== rcn2 Zgc:110594, Danio rerio ==

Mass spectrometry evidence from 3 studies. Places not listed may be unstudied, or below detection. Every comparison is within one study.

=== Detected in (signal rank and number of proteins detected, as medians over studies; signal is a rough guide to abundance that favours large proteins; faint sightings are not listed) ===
liver — #3300 of 5200 (1 study)
larval trunk — #3500 of 5700 (1 study)
PAC2 cells — #4400 of 6400 (1 study)